**Homo sapiens ELOVL1 (Very long chain fatty acid elongase 1) (entries 1 to 224 of 449)**

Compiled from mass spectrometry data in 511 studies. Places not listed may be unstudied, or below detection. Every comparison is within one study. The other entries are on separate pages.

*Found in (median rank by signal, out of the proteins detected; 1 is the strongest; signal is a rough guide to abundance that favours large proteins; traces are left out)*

- iPSC-derived endothelial cells: rank 530 of 6700 (1 study)
- jejunal enteroids: rank 590 of 6700 (1 study)
- skin organoid epidermis: rank 610 of 7100 (1 study)
- IMR-90 cells: rank 730 of 7500 (1 study)
- MDA-MB-435 cells: rank 400 of 2000 (1 study)
- BEAS-2B cells: rank 480 of 2500 (1 study)
- PSN1 cells: rank 980 of 8900 (1 study)
- SK-BR-3 cells: rank 620 of 3200 (1 study)
- glioblastoma stem cells: rank 590 of 2500 (1 study)
- Huh-7 Lunet cells: rank 620 of 2700 (1 study)
- jejunal enterocytes: rank 960 of 6200 (1 study)
- PEO1 cells: rank 1000 of 6300 (1 study)
- Huh7 cells (Homo sapiens with Dengue virus): rank 570 of 1800 (1 study)
- bile duct: rank 910 of 4600 (1 study)
- LX-2 cells: rank 1200 of 7300 (2 studies, 630 to 1800)
- SK-N-BE(2)-C cells: rank 1000 of 4700 (1 study)
- jejunal mucosa: rank 1200 of 6400 (1 study)
- intestinal epithelial cell monolayers: rank 1100 of 5500 (1 study)
- HFF-1 cells (Homo sapiens with Human betaherpesvirus 5): rank 1100 of 5100 (1 study)
- Huh7 cells (Homo sapiens with Poliovirus): rank 670 of 1800 (1 study)
- organotypic epidermis: rank 1400 of 6700 (1 study)
- keratinocytes: rank 1100 of 4000 (5 studies, 690 to 2900)
- RCC4 cells: rank 1400 of 6300 (1 study)
- SCC-25 cells: rank 1000 of 3300 (1 study)
- HFF-1 cells: rank 1300 of 5400 (3 studies, 1300 to 4100)
- head and neck squamous cell carcinoma tumor: rank 1700 of 9200 (1 study)
- Huh7 cells (Homo sapiens with Zika virus): rank 790 of 1800 (1 study)
- umbilical vein endothelial cells: rank 1500 of 5400 (3 studies, 720 to 3600)
- AC16 cells: rank 1600 of 6500 (2 studies, 1500 to 1800)
- dermal fibroblasts: rank 1600 of 5800 (5 studies, 620 to 2500)
- NCI-H23 cells: rank 1600 of 6100 (2 studies, 1300 to 1900)
- HEL cells: rank 1500 of 5500 (1 study)
- H1299 cells: rank 1800 of 7300 (3 studies, 1600 to 3500)
- urinary bladder: rank 1400 of 4600 (1 study)
- ERα-CALUX cells: rank 1500 of 4700 (1 study)
- SK-HEP-1 cells: rank 1300 of 3600 (1 study)
- Panc-1 cells: rank 1800 of 7200 (4 studies, 1400 to 2600)
- THP-1 cells (Homo sapiens with Mycobacterium marinum): rank 1200 of 3100 (1 study)
- intestinal organoid monolayers (Homo sapiens with microbial community): rank 1800 of 6300 (1 study)
- amniotic fluid cells: rank 1200 of 2700 (1 study)
- HPAC cells: rank 1100 of 2400 (1 study)
- lung: rank 1600 of 4700 (3 studies, 660 to 5500)
- HSC-6 cells: rank 1300 of 3200 (1 study)
- cholangiocytes: rank 2000 of 7500 (1 study)
- HT-1080 cells: rank 1900 of 6600 (4 studies, 670 to 3000)
- sputum: rank 1100 of 2200 (2 studies, 760 to 1400)
- OCI-AML3 cells: rank 1500 of 4300 (1 study)
- bronchial epithelial cells: rank 1200 of 2700 (2 studies, 440 to 2000)
- SKOV3-IP1 cells: rank 1900 of 6300 (1 study)
- peripheral blood AML blasts: rank 1800 of 5500 (1 study)
- THP-1 macrophages: rank 1700 of 4900 (5 studies, 330 to 3300)
- Kasumi-1 cells: rank 1700 of 4500 (1 study)
- hepatic stellate cells: rank 2000 of 6400 (1 study)
- hepatocyte-like cells: rank 1500 of 3300 (1 study)
- pancreatic cancer cell lines: rank 1500 of 3500 (1 study)
- OE33 cells: rank 1900 of 5500 (1 study)
- SUM159PT cells: rank 1900 of 5400 (2 studies, 570 to 3200)
- cultured cancer cells: rank 2300 of 8300 (1 study)
- SNU-C5 cells (Homo sapiens with Escherichia coli): rank 2500 of 9100 (1 study)
- fibroblasts: rank 1800 of 4600 (3 studies, 690 to 2400)
- microglia: rank 2200 of 7200 (1 study)
- epidermis: rank 1100 of 1900 (1 study)
- enteroids: rank 2100 of 6300 (1 study)
- SK-MEL-147 cells: rank 2400 of 8000 (1 study)
- NUGC-4 cells: rank 1300 of 2300 (1 study)
- skin fibroblasts: rank 1800 of 4400 (7 studies, 1000 to 3700)
- SNU-C5 cells: rank 2400 of 8000 (1 study)
- patient-derived tumoroids: rank 2200 of 6600 (1 study)
- CFPAC-1 cells: rank 1300 of 2200 (2 studies, 1200 to 1300)
- 3D bone model: rank 1600 of 3300 (1 study)
- LS174T cells: rank 2100 of 6000 (1 study)
- Caco-2 cells (Homo sapiens with Severe acute respiratory syndrome coronavirus 2): rank 2100 of 5900 (2 studies, 1500 to 2700)
- HUVEC-CS cells: rank 2100 of 5900 (1 study)
- peripheral blood leukemia cells: rank 2100 of 5600 (3 studies, 2000 to 2700)
- cancer-associated fibroblasts: rank 2200 of 6400 (1 study)
- HT-29 cells: rank 2600 of 9100 (3 studies, 220 to 4700)
- myotubes: rank 1700 of 3700 (2 studies, 1600 to 1800)
- Ewing sarcoma cells: rank 2400 of 7300 (1 study)
- CD4+ T cells: rank 2400 of 7700 (2 studies, 1200 to 3600)
- PC-3 cells: rank 2300 of 6600 (6 studies, 360 to 4400)
- PC-3 and PC-3M cells: rank 1400 of 2600 (1 study)
- HMEC-1 cells: rank 1600 of 3300 (1 study)
- OE19 cells: rank 1600 of 3200 (1 study)
- OV231 cells: rank 2400 of 7200 (1 study)
- Hs 766T cells: rank 1500 of 2700 (1 study)
- hTERT RPE-1 cells: rank 2400 of 7100 (3 studies, 1800 to 3300)
- hepatic progenitor cells: rank 1600 of 3400 (1 study)
- BLM cells: rank 2500 of 7700 (1 study)
- BxPC-3 cells: rank 1400 of 2400 (1 study)
- RH36 cells: rank 1900 of 4300 (1 study)
- U-87 MG cells: rank 1400 of 2500 (1 study)
- low-grade serous ovarian cancer cells: rank 1700 of 3400 (1 study)
- N/TERT keratinocytes: rank 2000 of 4700 (1 study)
- SK-MEL-28 cells: rank 1600 of 3100 (1 study)
- bronchoalveolar lavage fluid: rank 2000 of 4600 (1 study)
- Calu-3 cells (Homo sapiens with Severe acute respiratory syndrome coronavirus 2): rank 2500 of 7400 (3 studies, 1900 to 4800)
- glioma stem cells: rank 2400 of 7000 (3 studies, 2100 to 3600)
- HSMM-C3 cells: rank 1900 of 4100 (1 study)
- GAMG cells: rank 2400 of 6600 (1 study)
- monocyte-derived macrophages: rank 2200 of 5800 (4 studies, 1300 to 4400)
- tumor-associated macrophages: rank 2000 of 4700 (2 studies, 1100 to 2900)
- THP-1 cells: rank 2100 of 5000 (12 studies, middle half 1100 to 3100)
- U251 cells: rank 2400 of 6600 (2 studies, 1800 to 3100)
- NCI-H929 cells: rank 2800 of 8500 (1 study)
- Huh7 cells: rank 2600 of 7200 (7 studies, 680 to 3400)
- HPDE cells: rank 1500 of 2500 (1 study)
- H226 cells: rank 1700 of 3100 (1 study)
- ascending colon: rank 1400 of 2300 (1 study)
- Capan-2 cells: rank 1500 of 2400 (1 study)
- HL-60 cells: rank 1900 of 3700 (2 studies, 1100 to 2600)
- MDA-MB-468 cells: rank 2500 of 6700 (3 studies, 1900 to 4500)
- bone marrow mesenchymal stromal cells: rank 2300 of 5800 (1 study)
- skin: rank 1600 of 2600 (2 studies, 1000 to 2100)
- CuFi-5 cells: rank 1900 of 3700 (1 study)
- MEG-01 cells: rank 2600 of 7300 (2 studies, 1400 to 3900)
- Huh7 cells (Homo sapiens with Severe acute respiratory syndrome coronavirus 2): rank 2700 of 7600 (1 study)
- cancer cell lines: rank 2500 of 6600 (1 study)
- A549 cells (Homo sapiens with Human adenovirus C serotype 5): rank 2300 of 5600 (1 study)
- UM-UC-3 cells: rank 2200 of 5200 (1 study)
- A431 cells: rank 2400 of 6200 (2 studies, 1900 to 3000)
- NCI-H1975 cells: rank 2800 of 7900 (1 study)
- mesenchymal stem cells: rank 2200 of 4800 (2 studies, 1000 to 3300)
- U2OS cells: rank 2300 of 5200 (12 studies, middle half 1800 to 4000)
- DKFZ-BT40 cells: rank 2400 of 5600 (1 study)
- 1BR3-hTERT cells: rank 2700 of 7400 (1 study)
- SNU-423 cells: rank 2600 of 6600 (1 study)
- intermediate monocytes: rank 2100 of 4100 (1 study)
- MNT-1 cells: rank 1900 of 3600 (1 study)
- granulosa cells: rank 2300 of 5200 (2 studies, 2200 to 2500)
- NCH82 cells: rank 1700 of 2600 (1 study)
- monocytes: rank 1800 of 2900 (2 studies, 1700 to 1800)
- MCF7 and T47D cells: rank 2800 of 7400 (1 study)
- SUIT-2 cells: rank 1600 of 2500 (1 study)
- NCI-H292 cells: rank 2500 of 6000 (1 study)
- AsPC-1 cells: rank 2100 of 4000 (1 study)
- blood outgrowth endothelial cells: rank 3000 of 8300 (1 study)
- MIA PaCa-2 cells: rank 2600 of 6000 (6 studies, 940 to 3400)
- RPE1 cells: rank 2100 of 3800 (2 studies, 1000 to 3100)
- prostate cancer cells: rank 3100 of 8400 (2 studies, 2500 to 3600)
- A375 cells: rank 2500 of 5500 (9 studies, middle half 2200 to 4000)
- liver sinusoidal endothelial cells: rank 2800 of 6800 (1 study)
- macrophages: rank 2000 of 3600 (2 studies, 1800 to 2300)
- JJN-3 cells: rank 3100 of 8400 (1 study)
- T cells: rank 2500 of 5300 (2 studies, 2400 to 2500)
- lung endothelial cells: rank 3200 of 8500 (1 study)
- 22Rv1 cells: rank 2500 of 5500 (4 studies, 820 to 4600)
- trophoblast stem cells: rank 2500 of 5200 (2 studies, 2000 to 2900)
- NCI-H2030 cells: rank 2600 of 5600 (2 studies, 1500 to 3600)
- HUVEC: rank 2800 of 6500 (5 studies, 560 to 4300)
- HEK293 cells: rank 2700 of 6000 (17 studies, middle half 2300 to 4400)
- RD cells: rank 3100 of 7700 (2 studies, 2700 to 3500)
- synovial fibroblasts: rank 2700 of 6000 (1 study)
- MDA-MB-231 cells: rank 2400 of 4800 (20 studies, middle half 1800 to 3100)
- BT-549 cells: rank 2000 of 3400 (1 study)
- neutrophils: rank 2500 of 5000 (1 study)
- articular chondrocytes: rank 3000 of 7200 (1 study)
- H460 cells: rank 1900 of 3000 (1 study)
- kidney endothelial cells: rank 3300 of 8500 (1 study)
- monocytes (Homo sapiens with Zika virus): rank 1900 of 2800 (1 study)
- placenta barrier model: rank 3000 of 7000 (1 study)
- ovarian clear cell carcinoma cells: rank 2800 of 6100 (1 study)
- KGN cells: rank 2400 of 4600 (2 studies, 2100 to 2800)
- ABC-1 cells: rank 2100 of 3300 (1 study)
- NCI-H1650 cells: rank 2100 of 3300 (1 study)
- SU.86.86 cells: rank 3200 of 7900 (1 study)
- Patu-T cells: rank 1900 of 2800 (1 study)
- glioblastoma primary cells: rank 2000 of 3200 (1 study)
- dermal microvascular endothelial cells: rank 3000 of 6700 (2 studies, 1800 to 4200)
- Caco-2 cells: rank 2500 of 4900 (4 studies, 1600 to 3200)
- MO3.13 cells: rank 2000 of 3100 (1 study)
- A549 cells: rank 3000 of 6900 (12 studies, middle half 2400 to 4000)
- foreskin fibroblasts: rank 2600 of 5100 (2 studies, 1400 to 3900)
- skeletal muscle myotubes: rank 2200 of 3600 (1 study)
- HPAF-II cells: rank 2300 of 3800 (2 studies, 1200 to 3400)
- SCC13 cells: rank 2400 of 4400 (1 study)
- CD34+ bone marrow cells: rank 2400 of 4100 (1 study)
- THP-1 cells (Homo sapiens with Semliki Forest virus): rank 2600 of 4900 (1 study)
- placental villi (Homo sapiens with Zika virus): rank 2100 of 3200 (1 study)
- AML blasts: rank 2800 of 5800 (2 studies, 2000 to 3700)
- H4 cells: rank 2700 of 5100 (1 study)
- prostate tumor orthograft (Homo sapiens with Mus musculus): rank 2100 of 3000 (1 study)
- A549 cells (Homo sapiens with Influenza B virus): rank 2800 of 5300 (1 study)
- placental villi: rank 2200 of 3200 (1 study)
- ECRF24 cells: rank 2200 of 3300 (1 study)
- Caki-1 cells: rank 2200 of 3400 (1 study)
- SET-2 cells: rank 3000 of 5900 (1 study)
- induced pluripotent stem cells: rank 3400 of 7900 (3 studies, 2400 to 5900)
- pancreatic stellate cells: rank 2500 of 4200 (1 study)
- WM239A cells: rank 3300 of 7200 (1 study)
- iPSC-derived cardiomyocytes: rank 3600 of 8500 (2 studies, 2700 to 4400)
- astrocytes: rank 2700 of 4800 (2 studies, 2000 to 3300)
- AGS cells: rank 2800 of 5300 (3 studies, 2100 to 4600)
- HCT116 cells: rank 3100 of 6300 (15 studies, middle half 2400 to 3800)
- gingival fibroblasts (Homo sapiens with Human alphaherpesvirus 1): rank 2800 of 5200 (1 study)
- brain endothelial cells: rank 3600 of 8500 (1 study)
- intracellular in epithelial cells (Pseudomonas aeruginosa with Homo sapiens): rank 2500 of 4200 (1 study)
- pancreatic duct-like organoids: rank 2800 of 5200 (2 studies, 2400 to 3200)
- MV4-11 cells: rank 3300 of 7000 (4 studies, 1900 to 5600)
- HepG2 cells: rank 3300 of 7000 (10 studies, middle half 2300 to 4300)
- Calu-3 cells: rank 3400 of 7400 (2 studies, 1600 to 5300)
- cardiac endothelial cells: rank 3600 of 8400 (1 study)
- retinal pigment epithelium: rank 3400 of 7100 (1 study)
- meibomian gland carcinoma cells: rank 2500 of 3800 (1 study)
- SW1463 cells: rank 3700 of 8600 (1 study)
- HBEC3-KT cells: rank 2700 of 4600 (1 study)
- 293T cells: rank 3500 of 7600 (1 study)
- Tig120 fibroblasts: rank 2400 of 3500 (1 study)
- diffuse intrinsic pontine glioma cells: rank 2500 of 3800 (1 study)
- SaOS-2 cells: rank 3400 of 7000 (1 study)
- aortic endothelial cells: rank 3800 of 8600 (1 study)
- Ishikawa cells: rank 3400 of 6800 (1 study)
- A549-ACE2 cells: rank 3100 of 5700 (1 study)
- DLD-1 cells: rank 3300 of 6600 (5 studies, 1900 to 5300)
- gastric cancer cell lines: rank 3600 of 7500 (1 study)
- 293T cells (Homo sapiens with Severe acute respiratory syndrome coronavirus 2): rank 3600 of 7600 (1 study)
- breast tumor: rank 2800 of 4600 (1 study)
- trophectoderm-like cells: rank 3900 of 8600 (1 study)
- QBI-293 cells: rank 3500 of 7000 (1 study)
- blood neutrophils: rank 2800 of 4400 (2 studies, 2600 to 3000)
- LNCaP cells: rank 3300 of 6000 (5 studies, 540 to 4000)
- brain microvascular endothelial cells: rank 3100 of 5300 (3 studies, 2600 to 3500)
- liver endothelial cells: rank 3900 of 8400 (1 study)
- mature monocyte-derived dendritic cells (Homo sapiens with human herpesvirus 2): rank 2600 of 3800 (1 study)
- OVCAR-3 cells: rank 4000 of 8700 (2 studies, 3500 to 4500)